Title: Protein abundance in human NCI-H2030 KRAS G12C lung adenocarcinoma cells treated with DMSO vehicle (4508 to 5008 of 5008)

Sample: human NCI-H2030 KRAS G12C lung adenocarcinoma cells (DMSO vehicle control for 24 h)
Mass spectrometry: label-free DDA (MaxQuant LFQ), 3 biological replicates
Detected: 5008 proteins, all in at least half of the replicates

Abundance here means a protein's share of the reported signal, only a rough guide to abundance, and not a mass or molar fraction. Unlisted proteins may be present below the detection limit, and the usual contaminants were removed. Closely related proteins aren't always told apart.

symbol	amount (ppm)	found_in
PHLDB2	13	3/3
ABCC4	13	2/3
CNKSR1	13	3/3
DUSP11	13	2/3
HDAC4	13	2/3
RUSC1	13	2/3
SLU7	13	2/3
CDS2	13	3/3
CNEP1R1	13	3/3
TOR1B	13	3/3
TBC1D13	13	2/3
MICAL1	13	3/3
BOLA1	13	3/3
BUD23	13	3/3
GABARAPL1	13	2/3
TXNL4A	13	3/3
TBC1D17	13	3/3
SEC22A	13	2/3
ZNF346	13	2/3
TMEM65	13	3/3
ATM	13	2/3
BCL7C	13	2/3
PTGFRN	13	3/3
CIP2A	13	3/3
LIPA	13	2/3
RBM45	13	3/3
GATAD2A	13	2/3
THAP11	13	3/3
NT5DC2	13	2/3
PTPRJ	13	2/3
PDE8A	13	3/3
ARHGEF5	13	2/3
MOSPD2	13	3/3
KIF18B	13	2/3
ABCD1	13	3/3
BCR	13	3/3
ASDURF	13	3/3
CDC6	13	2/3
POGLUT1	13	2/3
SLX9	13	3/3
ABHD4	13	2/3
PPP2R5A	13	3/3
BNIP3L	13	2/3
KHNYN	13	2/3
GTF2H1	13	2/3
C19orf47	13	2/3
EXOG	13	3/3
DCAF5	13	3/3
NT5C3B	13	2/3
ZNF217	13	3/3
DTWD2	13	3/3
MIB1	13	3/3
SCAF11	13	3/3
ADGRG6	13	2/3
ALS2	13	3/3
RNF113A	13	2/3
DYM	12	3/3
PRKAR2B	12	3/3
RAF1	12	3/3
DHX32	12	3/3
PEDS1	12	2/3
NDN	12	2/3
EPCAM	12	3/3
OBSCN	12	2/3
ARHGAP29	12	3/3
BORCS5	12	3/3
CDK17	12	2/3
SUOX	12	2/3
KAT8	12	3/3
PEX3	12	3/3
OSBPL3	12	3/3
COBLL1	12	3/3
ULK3	12	2/3
TJAP1	12	2/3
DDX59	12	3/3
STARD3	12	2/3
CD320	12	3/3
SAP130	12	3/3
POLB	12	2/3
KIF1C	12	3/3
PEX6	12	2/3
TSSC4	12	2/3
TSPAN13	12	2/3
QPCTL	12	2/3
CBLL1	12	2/3
LARP1B	12	3/3
VPS37B	12	2/3
DNAJB14	12	3/3
WDR20	12	2/3
PTPRG	12	2/3
PTPN9	12	3/3
EPS8	12	3/3
LDAH	12	3/3
CCDC88A	12	3/3
CGGBP1	12	2/3
GLDC	12	3/3
ANKZF1	12	3/3
NABP2	12	2/3
AP4B1	12	3/3
IFI16	12	3/3
SP1	12	3/3
SLC25A16	12	3/3
STXBP1	12	3/3
TRAPPC12	12	2/3
DMAC2L	12	3/3
CDAN1	12	3/3
CHD2	12	3/3
ERCC6L	12	2/3
COA1	12	2/3
TMEM35B	12	2/3
PTCD1	12	2/3
MAGED1	12	3/3
TSPAN14	12	3/3
CASC3	12	2/3
THTPA	12	2/3
TAF7	12	3/3
UEVLD	12	3/3
CENPC	12	3/3
ACTR6	11	3/3
ITGB3	11	3/3
WWTR1	11	2/3
UACA	11	2/3
ANAPC4	11	2/3
MED27	11	3/3
SHARPIN	11	3/3
NME7	11	3/3
MGA	11	3/3
BORCS6	11	3/3
NUMBL	11	2/3
REXO4	11	3/3
GCC2	11	3/3
CCNY	11	3/3
RABGAP1L	11	2/3
ORC1	11	3/3
PARP14	11	3/3
OAS1	11	2/3
CARS2	11	2/3
FPGT	11	2/3
MRGBP	11	2/3
NUB1	11	3/3
GPC1	11	2/3
HUS1	11	3/3
ITGB4	11	3/3
MTHFSD	11	2/3
NDUFAF7	11	3/3
USP48	11	2/3
HERPUD1	11	3/3
HSD17B8	11	3/3
BAD	11	2/3
LPCAT3	11	2/3
LDLR	11	3/3
RXRB	11	3/3
RNF31	11	2/3
MICAL3	11	2/3
ORC6	11	2/3
ELL	11	2/3
RANBP6	11	3/3
UBR3	11	3/3
DDHD2	11	2/3
PTDSS2	11	2/3
UNC119	11	3/3
FNBP4	11	2/3
BRF1	11	3/3
SMAD3	11	2/3
ANAPC2	11	3/3
TAF1C	11	3/3
SMC5	11	3/3
REPIN1	10	3/3
GFM2	10	2/3
LRRC1	10	3/3
BLTP3A	10	2/3
B4GALT7	10	3/3
IGFBP4	10	2/3
MORF4L1	10	2/3
URB1	10	3/3
GNL3L	10	3/3
NDE1/NDEL1	10	3/3
SMC6	10	2/3
PCNT	10	2/3
EP400	10	2/3
ZMYM3	10	3/3
PCCB	10	3/3
PALMD	10	3/3
TCEAL9	10	3/3
HTT	10	2/3
PDK3	10	3/3
ZNF280C	10	3/3
NUDT12	10	3/3
NLRX1	10	3/3
SDR39U1	10	3/3
TMEM209	10	2/3
ABCB7	10	2/3
COMMD5	10	2/3
KAT7	10	2/3
ZBED1	10	2/3
IFT20	10	3/3
EIF4ENIF1	10	3/3
CBS	10	2/3
KEAP1	10	2/3
NKAP	10	2/3
PAXBP1	10	2/3
FRMD6	10	3/3
ADAM15	10	3/3
WASH6P	10	3/3
RBM6	10	3/3
SLC25A44	10	3/3
AFF4	10	2/3
APLP1	10	3/3
SPNS1	9.9	2/3
PLD2	9.9	2/3
PON3	9.9	2/3
WDR37	9.9	2/3
TMEM181	9.8	3/3
LRRC8E	9.8	2/3
KCTD12	9.8	2/3
AGRN	9.8	2/3
POLA1	9.8	3/3
TXNL4B	9.7	2/3
SDE2	9.7	2/3
MTR	9.7	2/3
GMDS	9.7	3/3
ZNF451	9.7	3/3
PNMA1	9.6	3/3
FAM8A1	9.6	2/3
SNX14	9.6	2/3
DHRS7B	9.6	2/3
ZMIZ2/ZMIZ1	9.6	2/3
SETD1A	9.6	2/3
TATDN2	9.6	3/3
PDCL	9.6	3/3
PNKD	9.6	2/3
CIAO2A	9.6	3/3
MDP1	9.6	2/3
HPS5	9.6	2/3
IBA57	9.6	3/3
NAGLU	9.6	3/3
TMEM120A	9.5	2/3
CD55	9.5	2/3
TTC33	9.5	2/3
CERS5	9.5	2/3
AP5B1	9.5	3/3
WDR62	9.4	2/3
GATD1	9.4	2/3
INPP4A	9.4	2/3
TAOK1	9.4	3/3
ARHGEF40	9.4	3/3
OFD1	9.4	3/3
CPEB4	9.4	2/3
ATF2	9.4	3/3
ANKS1A	9.3	3/3
WWP2	9.3	2/3
EHMT2	9.3	2/3
MUL1	9.3	2/3
SLC25A17	9.3	2/3
CTIF	9.3	3/3
NUDT14	9.2	2/3
PRNP	9.2	2/3
MGAT5	9.2	2/3
GLE1	9.2	2/3
ZDHHC5	9.2	2/3
GPATCH8	9.2	3/3
THSD4	9.1	2/3
APOE	9.1	2/3
CLCN7	9.1	2/3
ITSN1	9.1	2/3
TLE3	9.1	2/3
AACS	9.1	2/3
SMG1	9.1	2/3
ATXN7L3B	9	2/3
ADGRL2	9	2/3
DLGAP4	9	2/3
GXYLT1	9	2/3
CDC42EP1	8.9	2/3
CCNT2	8.9	2/3
PAXIP1	8.9	3/3
RETREG2	8.9	2/3
HEATR6	8.9	3/3
DCP2	8.8	3/3
ISCA1	8.8	2/3
CASP7	8.8	2/3
RAD54B	8.8	2/3
UIMC1	8.8	3/3
NF1	8.8	2/3
NRDE2	8.7	3/3
EML1	8.7	2/3
STIM2	8.7	2/3
MTFR1	8.7	3/3
STX3	8.6	2/3
SBF1	8.6	3/3
PCCA	8.6	2/3
FARP1	8.6	2/3
MSMO1	8.6	2/3
NHSL3	8.5	2/3
MYO19	8.5	2/3
PPCDC	8.5	2/3
CWF19L2	8.5	3/3
SLC7A1	8.5	2/3
ANKRD13A	8.5	2/3
ATRX	8.4	3/3
GLUL	8.4	3/3
TRAPPC2L	8.4	2/3
ABAT	8.4	2/3
NDUFA11	8.4	2/3
NMNAT1	8.4	3/3
PHF23	8.4	3/3
GRK6	8.4	2/3
MED8	8.4	2/3
RUNX2/RUNX3	8.4	3/3
ARIH2	8.4	2/3
ZFP91	8.4	2/3
TVP23B/TVP23C	8.4	2/3
C9orf78	8.3	2/3
NSMCE2	8.3	3/3
PXMP2	8.3	3/3
ATP2C1	8.3	2/3
ALKBH8	8.2	3/3
RLIG1	8.2	2/3
WDR47	8.2	2/3
RAB24	8.2	2/3
GET1	8.2	3/3
LTV1	8.2	2/3
DDA1	8.2	2/3
CDK13	8.2	3/3
CTU2	8.1	2/3
ZNF592	8.1	2/3
USP34	8.1	2/3
ABHD5	8	2/3
ARID1B	8	2/3
EPHB4	8	2/3
TMEM143	8	3/3
PPP6R2	8	2/3
ULK1	7.9	2/3
RBAK	7.9	3/3
STAG1	7.9	3/3
TSC2	7.9	2/3
CASP2	7.9	3/3
NSMCE3	7.9	2/3
MEX3C/MEX3B	7.9	2/3
CEP131	7.9	3/3
DCAF11	7.9	2/3
UBXN6	7.9	2/3
ENPP1	7.9	2/3
TRIM4	7.8	2/3
STBD1	7.8	2/3
KATNB1	7.8	2/3
SIL1	7.8	2/3
RABL6	7.8	3/3
TARBP2	7.8	2/3
PHKG2	7.7	2/3
FOXRED1	7.7	2/3
TTC38	7.7	2/3
ZNF330	7.6	2/3
ZNF316	7.6	2/3
NUS1	7.6	2/3
MBLAC2	7.6	2/3
ACP6	7.6	2/3
MOCS3	7.6	2/3
RFX5	7.6	3/3
LRRFIP2	7.6	2/3
ISCA2	7.6	2/3
OSBPL10	7.6	3/3
PIK3C3	7.6	2/3
SH3BP4	7.5	2/3
KIDINS220	7.5	2/3
XPO6	7.5	2/3
NCOA3	7.5	3/3
ZNF524	7.5	3/3
PNPLA2	7.5	3/3
IPO13	7.5	2/3
AP5Z1	7.4	2/3
ZSWIM8	7.4	2/3
MAPK10	7.4	2/3
PPP3CB	7.4	2/3
ABCB1	7.4	2/3
PHKA1	7.4	2/3
PJA2	7.3	2/3
CRIM1	7.3	2/3
CYTH2/CYTH3	7.3	3/3
NR2F2/NR2F1	7.3	2/3
NR2F6	7.3	2/3
TTC28	7.3	2/3
CD276	7.3	2/3
TNRC6A	7.2	2/3
GLCE	7.2	2/3
POLE	7.2	2/3
KIRREL1	7.2	2/3
AP4M1	7.2	2/3
NSMCE4A	7.1	2/3
PTEN	7.1	3/3
IRAK2	7.1	2/3
XDH	7.1	2/3
C2CD5	7.1	3/3
TGFB2	7	2/3
TBC1D4	7	3/3
GCC1	7	2/3
ATF7	6.9	3/3
TTF2	6.9	2/3
HDAC7	6.9	2/3
C6orf47	6.9	2/3
YAF2	6.9	3/3
WDR7	6.9	2/3
ITFG1	6.9	2/3
DIAPH2	6.8	2/3
MAN1A2	6.8	2/3
USP33	6.7	2/3
AASS	6.7	2/3
ANKMY2	6.7	2/3
RILP	6.6	3/3
BRD7	6.6	2/3
RPP14	6.6	2/3
ECSIT	6.6	2/3
BLOC1S4	6.6	2/3
CEP97	6.6	2/3
LOXL2	6.6	2/3
FSD1	6.5	2/3
ACP2	6.5	2/3
CEP85	6.5	2/3
TGS1	6.5	2/3
CERS4	6.5	2/3
TUT1	6.4	2/3
RSBN1L	6.4	2/3
TGFBRAP1	6.4	2/3
GPD1L	6.4	2/3
DPCD	6.4	2/3
UTP23	6.4	2/3
NFRKB	6.3	2/3
ATP2B4	6.3	2/3
XPO4	6.3	2/3
CKAP2L	6.3	3/3
NFX1	6.3	3/3
TNRC6B	6.2	2/3
ZKSCAN7/ZNF286A/ZNF852	6.2	2/3
BCAS3	6.1	2/3
GPR180	6.1	2/3
CIT	6.1	3/3
SMURF2	6.1	3/3
THNSL1	6.1	2/3
BCL3	6.1	3/3
APBB1	6	2/3
TRIM33	5.9	2/3
STXBP5	5.9	2/3
CREBBP	5.9	2/3
OSBPL1A	5.8	2/3
N4BP1	5.7	2/3
ANKRD39	5.7	2/3
ZNF787	5.7	3/3
SLC25A40	5.6	2/3
MLYCD	5.5	2/3
ISG20L2	5.5	2/3
NCOR2	5.4	2/3
CENPH	5.4	3/3
SUPT7L	5.4	2/3
PHAF1	5.4	2/3
MANBAL	5.3	2/3
BRD8	5.3	2/3
RAB4B	5.3	2/3
TASOR	5.3	2/3
SNTB1	5.3	2/3
RBM47	5.3	2/3
L1RE1	5.2	2/3
GTF2A1	5.1	2/3
PPARG	5.1	2/3
USP32	5.1	2/3
EMC9	4.9	2/3
RAD9A	4.8	2/3
PSTPIP2	4.8	2/3
RC3H2	4.6	2/3
ANKRD2	4.5	2/3
ABCB8	4.5	3/3
VEZT	4.5	3/3
IP6K1	4.5	2/3
ZC3H8	4.4	2/3
CDC42BPA	4.4	2/3
UHRF2	4.4	2/3
RTN2	4.3	2/3
TEX2	4.3	2/3
B4GALNT1	4.1	2/3
TCF3	4	3/3
BCL10	3.8	2/3
ELMOD2	3.8	2/3
VEZF1	3.7	2/3
PPDPF	3.5	2/3
ZNF460	3.4	2/3
ZKSCAN1	3.3	2/3
TSPAN9	3.2	2/3
ARID5B	3.1	2/3
TRPM7	3	2/3
FBXL15	2.8	2/3
KIF13B	2.8	2/3
CCDC117	2.7	2/3
TRAF2	2.5	2/3
CBX2	2.4	2/3
EPHA5	2.3	2/3
ZBTB1	2	3/3
PRKCQ	1.9	2/3
ZFAND2B	1.7	3/3
NHS	1.7	2/3
TRIM38	1.7	2/3
PHF8	1.3	2/3
ATP5IF1	1	2/3
ESCO1	0.96	2/3